## rpsS (Small ribosomal subunit protein uS19) in Bacteroides thetaiotaomicron [Q8A480]

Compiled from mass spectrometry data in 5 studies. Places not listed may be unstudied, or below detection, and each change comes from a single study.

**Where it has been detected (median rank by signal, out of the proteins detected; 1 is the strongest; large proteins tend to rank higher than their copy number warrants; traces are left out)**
* cultured cells [no. 58 of 1900 (4 studies, 21 to 320)]
* cultured cells (Bacteroides thetaiotaomicron with Agathobacter rectalis) [no. 130 of 2000 (1 study)]

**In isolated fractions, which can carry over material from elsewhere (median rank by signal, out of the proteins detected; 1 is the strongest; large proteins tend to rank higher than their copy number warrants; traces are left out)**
* cultured cells, membranes [no. 62 of 3200 (1 study)]

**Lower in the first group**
* egg-white protein vs yeast protein as sole carbon source [Bacteroides thetaiotaomicron VPI-5482 cultures in minimal medium]: 1.6x (n=4)
* rokA deletion in ppGpp0 background vs ppGpp0 alone [whole cells of Bacteroides thetaiotaomicron VPI-5482]: 1.5x (n=6)